== Xenopus laevis MGC81210 protein (ccnt2) ==

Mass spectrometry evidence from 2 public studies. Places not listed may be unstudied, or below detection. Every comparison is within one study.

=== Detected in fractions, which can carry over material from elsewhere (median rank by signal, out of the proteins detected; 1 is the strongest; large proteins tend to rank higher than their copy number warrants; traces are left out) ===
• egg extract, chromatin  rank 190 of 1100 (2 studies, 170 to 220)

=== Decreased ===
• UV-C irradiated DNA vs untreated DNA [sperm chromatin re-isolated from Xenopus laevis egg extract]: 1.9x (n=4)
• UV-C (2000 J/m2) treated vs untreated sperm chromatin, both in mock-depleted extract [chromatin-bound proteins from sperm chromatin incubated in Xenopus laevis egg extract]: 1.5x (n=4)
• Polk depletion vs mock depletion, on UV-C treated sperm chromatin [chromatin-bound proteins from sperm chromatin incubated in Xenopus laevis egg extract]: 1.9x (n=4)